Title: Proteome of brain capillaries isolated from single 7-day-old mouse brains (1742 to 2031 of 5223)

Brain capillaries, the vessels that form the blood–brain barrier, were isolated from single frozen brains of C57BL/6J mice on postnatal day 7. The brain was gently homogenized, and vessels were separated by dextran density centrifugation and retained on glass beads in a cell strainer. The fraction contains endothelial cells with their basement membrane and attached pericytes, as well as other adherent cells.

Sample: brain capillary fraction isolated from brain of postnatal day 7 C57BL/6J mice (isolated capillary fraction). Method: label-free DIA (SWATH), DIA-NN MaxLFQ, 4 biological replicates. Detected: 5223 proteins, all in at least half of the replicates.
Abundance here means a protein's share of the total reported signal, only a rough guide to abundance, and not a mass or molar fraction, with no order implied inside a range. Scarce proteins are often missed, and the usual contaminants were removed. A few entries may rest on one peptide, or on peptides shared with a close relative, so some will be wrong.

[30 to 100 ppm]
gene	protein
Ace2	Angiotensin-converting enzyme 2
Acp6	Lysophosphatidic acid phosphatase type 6
Adgra2	Adhesion G protein-coupled receptor A2
Adh5	Alcohol dehydrogenase class-3
Agap1/Agap3	Arf-GAP with GTPase, ANK repeat and PH domain-containing protein 1
Agps	Alkyldihydroxyacetonephosphate synthase, peroxisomal
Akr1a1	Aldo-keto reductase family 1 member A1
Akr1e2	1,5-anhydro-D-fructose reductase
Aldh18a1	Delta-1-pyrroline-5-carboxylate synthase
Alg5	Dolichyl-phosphate beta-glucosyltransferase
Amt	Aminomethyltransferase, mitochondrial
Anks1a	Ankyrin repeat and SAM domain-containing protein 1A
Ap1m1	AP-1 complex subunit mu-1
Ap3d1	AP-3 complex subunit delta-1
Arf5	ADP-ribosylation factor 5
Arl1	ADP-ribosylation factor-like protein 1
Atp11a/Atp11c	Phospholipid-transporting ATPase IH
Atp11c	Phospholipid-transporting ATPase 11C
Atp2b4	Plasma membrane calcium-transporting ATPase 4
Atp8a1	Phospholipid-transporting ATPase IA
Bacc1	BPTF-associated chromatin complex component 1
Bcam	Basal cell adhesion molecule
Bcas2	Pre-mRNA-splicing factor SPF27
Bckdha	2-oxoisovalerate dehydrogenase subunit alpha, mitochondrial
Bok	Bcl-2-related ovarian killer protein
Brd4	Bromodomain-containing protein 4
Brix1	Ribosome biogenesis protein BRX1 homolog
Bzw2/Bzw1	eIF5-mimic protein 1
Cad	Multifunctional protein CAD
Camkv	CaM kinase-like vesicle-associated protein
Cdc42bpb	Serine/threonine-protein kinase MRCK beta
Cdh5	Cadherin-5
Cdv3	Protein CDV3
Chchd6	MICOS complex subunit Mic25
Chmp2a	Charged multivesicular body protein 2a
Chp1	Calcineurin B homologous protein 1
Clasp1/Clasp2	CLIP-associating protein 1
Clasp2	CLIP-associating protein 2
Clcn3/Clcn4	H(+)/Cl(-) exchange transporter 3
Clic1	Chloride intracellular channel protein 1
Clint1	Clathrin interactor 1
Clip2	CAP-Gly domain-containing linker protein 2
Clptm1l	Lipid scramblase CLPTM1L
Clybl	Citramalyl-CoA lyase, mitochondrial
Cmtm3	CKLF-like MARVEL transmembrane domain-containing protein 3
Cnn3	Calponin-3
Coa7	Cytochrome c oxidase assembly factor 7
Col26a1	Collagen alpha-1(XXVI) chain
Cotl1	Coactosin-like protein
Cox20	Cytochrome c oxidase assembly protein COX20, mitochondrial
Crip2	Cysteine-rich protein 2
Crtap	Cartilage-associated protein
Cstf2	Cleavage stimulation factor subunit 2
Ctsc	Dipeptidyl peptidase 1
Cyb5r1	NADH-cytochrome b5 reductase 1
Cyth3/Cyth2	Cytohesin-3
Dach1	Dachshund homolog 1
Dbn1	Drebrin
Dcaf7	DDB1- and CUL4-associated factor 7
Ddx46	Probable ATP-dependent RNA helicase DDX46
Ddx50	ATP-dependent RNA helicase DDX50
Des	Desmin
Dhrs7b	Dehydrogenase/reductase SDR family member 7B
Dnajc3	DnaJ homolog subfamily C member 3
Dnpep	Aspartyl aminopeptidase
Dpy19l1	Protein C-mannosyl-transferase DPY19L1
Dus3l	tRNA-dihydrouridine(47) synthase [NAD(P)(+)]-like
Eif2s2	Eukaryotic translation initiation factor 2 subunit 2
Eif4g2	Eukaryotic translation initiation factor 4 gamma 2
Elp1	Elongator complex protein 1
Elp3	Elongator complex protein 3
Eppk1/Plec	Epiplakin
Erlec1	Endoplasmic reticulum lectin 1
Esd	S-formylglutathione hydrolase
Exosc5	Exosome complex component RRP46
Fam136a	Protein FAM136A
Flii	Protein flightless-1 homolog
Flnc	Filamin-C
Flot1	Flotillin-1
Fmnl2/Fmnl3	Formin-like protein 2
Fut8	Alpha-(1,6)-fucosyltransferase
Fyttd1	UAP56-interacting factor
Gde1	Glycerophosphodiester phosphodiesterase 1
Ggcx	Vitamin K-dependent gamma-carboxylase
Git1	ARF GTPase-activating protein GIT1
Glo1	Lactoylglutathione lyase
Glod4	Glyoxalase domain-containing protein 4
Gm597	Predicted gene 597
Gng4	Guanine nucleotide-binding protein G(I)/G(S)/G(O) subunit gamma-4
Gpc6	Glypican-6
Gpm6b	Neuronal membrane glycoprotein M6-b
Gpr107	Protein GPR107
Gpx7	Glutathione peroxidase 7
Grhpr	Glyoxylate reductase/hydroxypyruvate reductase
Gtpbp4	GTP-binding protein 4
H2-Q9	H-2 class I histocompatibility antigen, Q9 alpha chain
Hdgfl2/Hdgfl3	Hepatoma-derived growth factor-related protein 2
Hibch	3-hydroxyisobutyryl-CoA hydrolase, mitochondrial
Hint1	Adenosine 5'-monophosphoramidase HINT1
Hpcal1/Hpca	Hippocalcin-like protein 1
Hras	GTPase HRas
Hspa1b/Hspa1a	Heat shock 70 kDa protein 1B
Htra2	Serine protease HTRA2, mitochondrial
Igf2	Insulin-like growth factor 2
Insr	Insulin receptor
Isca2	Iron-sulfur cluster assembly 2 homolog, mitochondrial
Itga2	Integrin alpha-2
Itgb5	Integrin beta-5
Itm2b	Integral membrane protein 2B
Kctd12	BTB/POZ domain-containing protein KCTD12
Kctd12b	Potassium channel tetramerisation domain-containing 12b
Kdelr1	ER lumen protein-retaining receptor 1
Kif2a	Kinesin-like protein KIF2A
Kif5b	Kinesin-1 heavy chain
Kif5c/Kif5a/Kif5b	Kinesin heavy chain isoform 5C
Kifap3	Kinesin-associated protein 3
Krtcap2	Dolichyl-diphosphooligosaccharide--protein glycosyltransferase subunit KCP2
Lemd3	Inner nuclear membrane protein Man1
Lrrc8a	Volume-regulated anion channel subunit LRRC8A
Lsm4	U6 snRNA-associated Sm-like protein LSm4
Lsr	Lipolysis-stimulated lipoprotein receptor
Ly6h	Lymphocyte antigen 6H
Magee2	MAGE family member E2
Manf	Mesencephalic astrocyte-derived neurotrophic factor
Mboat7	Membrane-bound acylglycerophosphatidylinositol O-acyltransferase MBOAT7
Mccc1	Methylcrotonoyl-CoA carboxylase subunit alpha, mitochondrial
Mfap1a/Mfap1b	Microfibrillar-associated protein 1A
Mfge8	Lactadherin
Mfn1	Mitofusin-1
Mpped1	Metallophosphoesterase domain-containing protein 1
Mrpl11	Large ribosomal subunit protein uL11m
Mrpl12	Large ribosomal subunit protein bL12m
Mrpl17	Large ribosomal subunit protein bL17m
Mrpl19	Large ribosomal subunit protein bL19m
Mrpl22	Large ribosomal subunit protein uL22m
Mrpl58	Large ribosomal subunit protein mL62
Mrpl9	Large ribosomal subunit protein bL9m
Mrps21	Small ribosomal subunit protein bS21m
Mrps28	Small ribosomal subunit protein bS1m
Mrps34	Small ribosomal subunit protein mS34
Mtnd4	NADH-ubiquinone oxidoreductase chain 4
Mvp	Major vault protein
Myh14	Myosin-14
Myh7	Myosin-7
Myo1d	Unconventional myosin-Id
Myo5a	Unconventional myosin-Va
Nacc1	Nucleus accumbens-associated protein 1
Ncald	Neurocalcin-delta
Neb	Nebulin
Nectin2	Nectin-2
Nedd4l	E3 ubiquitin-protein ligase NEDD4-like
Nenf	Neudesin
Nme3	Nucleoside diphosphate kinase 3
Npc1	NPC intracellular cholesterol transporter 1
Nptxr	Neuronal pentraxin receptor
Nr2f1	COUP transcription factor 1
Ntm	Neurotrimin
Numbl	Numb-like protein
Nup133	Nuclear pore complex protein Nup133
Nup160	Nuclear pore complex protein Nup160
Nup62	Nuclear pore glycoprotein p62
Nup98	Nuclear pore complex protein Nup98-Nup96
Nxf1	Nuclear RNA export factor 1
Osbpl8	Oxysterol-binding protein-related protein 8
P4ha1	Prolyl 4-hydroxylase subunit alpha-1
Pabpn1	Polyadenylate-binding protein 2
Paics	Bifunctional phosphoribosylaminoimidazole carboxylase/phosphoribosylaminoimidazole succinocarboxamide synthetase
Palm	Paralemmin-1
Pbdc1	Protein PBDC1
Pdk3	[Pyruvate dehydrogenase (acetyl-transferring)] kinase isozyme 3, mitochondrial
Pelp1	Proline-, glutamic acid- and leucine-rich protein 1
Pex14	Peroxisomal membrane protein PEX14
Pfkl	ATP-dependent 6-phosphofructokinase, liver type
Pgd	6-phosphogluconate dehydrogenase, decarboxylating
Phf14	PHD finger protein 14
Plpbp	Pyridoxal phosphate homeostasis protein
Pml	Protein PML
Pofut2	GDP-fucose protein O-fucosyltransferase 2
Polr2c	DNA-directed RNA polymerase II subunit RPB3
Polr2d	DNA-directed RNA polymerase II subunit RPB4
Polr2i	DNA-directed RNA polymerase II subunit RPB9
Ppp1cb	Serine/threonine-protein phosphatase PP1-beta catalytic subunit
Ppp3r1	Calcineurin subunit B type 1
Ppt1	Palmitoyl-protein thioesterase 1
Prdx6	Peroxiredoxin-6
Prkar1a	cAMP-dependent protein kinase type I-alpha regulatory subunit
Prkcb	Protein kinase C beta type
Prnd	Prion-like protein doppel
Prnp	Major prion protein
Prp4k	Serine/threonine-protein kinase PRP4 homolog
Prpf31	U4/U6 small nuclear ribonucleoprotein Prp31
Prpf4	U4/U6 small nuclear ribonucleoprotein Prp4
Psmb3	Proteasome subunit beta type-3
Psmb4	Proteasome subunit beta type-4
Psmb7	Proteasome subunit beta type-7
Psmc3	26S proteasome regulatory subunit 6A
Psmc6	26S proteasome regulatory subunit 10B
Psmd11	26S proteasome non-ATPase regulatory subunit 11
Psmd12	26S proteasome non-ATPase regulatory subunit 12
Psmd4	26S proteasome non-ATPase regulatory subunit 4
Ptbp2	Polypyrimidine tract-binding protein 2
Ptdss1	Phosphatidylserine synthase 1
Ptpra	Receptor-type tyrosine-protein phosphatase alpha
Pxdn	Peroxidasin homolog
Q91V76	Ester hydrolase C11orf54 homolog
Qki	KH domain-containing RNA-binding protein QKI
Rangap1	Ran GTPase-activating protein 1
Rapgef5	Rap guanine nucleotide exchange factor 5
Rbbp6	E3 ubiquitin-protein ligase RBBP6
Rcc2	Protein RCC2
Rcn1	Reticulocalbin-1
Rdx	Radixin
Reck	Reversion-inducing cysteine-rich protein with Kazal motifs
Rgs7/Rgs6	Regulator of G-protein signaling 7
Rgs7bp	Regulator of G-protein signaling 7-binding protein
Rrs1	Ribosome biogenesis regulatory protein homolog
Scamp2	Secretory carrier-associated membrane protein 2
Scarf1	Scavenger receptor class F member 1
Sec13	Protein SEC13 homolog
Sec24c	Sec24-related gene family, member C (S. cerevisiae)
Serbp1	SERPINE1 mRNA-binding protein 1
Sf3b4	Splicing factor 3B subunit 4
Sfxn5	Sideroflexin-5
Shank1/Shank3/Shank2	SH3 and multiple ankyrin repeat domains protein 1
Sigirr	Single Ig IL-1-related receptor
Sipa1l2	Signal-induced proliferation-associated 1-like protein 2
Slc12a7	Solute carrier family 12 member 7
Slc12a9	Solute carrier family 12 member 9
Slc16a3	Monocarboxylate transporter 4
Slc27a1	Long-chain fatty acid transport protein 1
Slc30a7	Zinc transporter 7
Slc35f2	Solute carrier family 35 member F2
Slc39a7	Zinc transporter SLC39A7
Slc4a1	Band 3 anion transport protein
Slc4a10	Sodium-driven chloride bicarbonate exchanger
Smarca2	SWI/SNF-related matrix-associated actin-dependent regulator of chromatin subfamily A member 2
Smc2	Structural maintenance of chromosomes protein 2
Smc3	Structural maintenance of chromosomes protein 3
Snca/Sncb	Alpha-synuclein
Sparcl1	SPARC-like protein 1
Spin1	Spindlin-1
Sptlc1	Serine palmitoyltransferase 1
Srp14	Signal recognition particle 14 kDa protein
Srsf11	Serine and arginine-rich-splicing factor 11
Ssbp3	Single-stranded DNA-binding protein 3
St3gal6	Type 2 lactosamine alpha-2,3-sialyltransferase
Sting1	Stimulator of interferon genes protein
Supt4h1a/Supt4h1b	Transcription elongation factor SPT4-A
Supt5h	Transcription elongation factor SPT5
Synm	Synemin
Syt1/Syt5	Synaptotagmin-1
Syvn1	E3 ubiquitin-protein ligase synoviolin
Tbr1	T-box brain protein 1
Tbrg4	FAST kinase domain-containing protein 4
Tdrd7	Tudor domain-containing protein 7
Tek	Angiopoietin-1 receptor
Thoc3	THO complex subunit 3
Thoc6	THO complex subunit 6 homolog
Tln2	Talin-2
Tmbim6	Bax inhibitor 1
Tmem165	Putative divalent cation/proton antiporter TMEM165
Tmem19	Transmembrane protein 19
Tmem245	Transmembrane protein 245
Tmem63b	Mechanosensitive cation channel TMEM63B
Tmem9b	Transmembrane protein 9B
Tnc	Tenascin
Tnpo1/Tnpo2	Transportin-1
Tns1	Tensin-1
Tprg1l	Tumor protein p63-regulated gene 1-like protein
Trappc3	Trafficking protein particle complex subunit 3
Trappc5	Trafficking protein particle complex subunit 5
Tsg101	Tumor susceptibility gene 101 protein
Tspan9	Tetraspanin-9
Tubg1	Tubulin gamma-1 chain
Uba3	NEDD8-activating enzyme E1 catalytic subunit
Ubxn4	UBX domain-containing protein 4
Usp39	Ubiquitin carboxyl-terminal hydrolase 39
Usp7	Ubiquitin carboxyl-terminal hydrolase 7
Vars1	Valine--tRNA ligase
Vgf	Neurosecretory protein VGF
Vkorc1l1	Vitamin K epoxide reductase complex subunit 1-like protein 1
Vmp1	Vacuole membrane protein 1
Vps26a	Vacuolar protein sorting-associated protein 26A
Wdr36	WD repeat domain 36
Wdr43	WD repeat-containing protein 43
Xab2	Pre-mRNA-splicing factor SYF1
Xrn1	5'-3' exoribonuclease 1
Yme1l1	ATP-dependent zinc metalloprotease YME1L1
Ythdf3	YTH domain-containing family protein 3
Zfx	Zinc finger X-chromosomal protein